== TG 18:1_42:9 ==

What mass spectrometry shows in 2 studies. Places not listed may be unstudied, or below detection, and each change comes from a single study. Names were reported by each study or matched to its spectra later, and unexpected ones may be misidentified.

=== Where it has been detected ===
  liver (Mus musculus)  1 study
  liver tumor (Mus musculus)  1 study

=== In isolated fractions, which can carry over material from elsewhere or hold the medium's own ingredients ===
  SH-SY5Y cells, endolysosomes (Homo sapiens)  1 study

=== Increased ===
  high fat diet vs control diet, both PBS injected, in liver of adult male C57BL/6N mice: 8.1× (n=4)
  tumor vs adjacent liver, high fat diet with diethylnitrosamine, in hepatocellular carcinoma tumor tissue of adult male C57BL/6N mice vs liver of adult male C57BL/6N mice: 2.9× (n=4)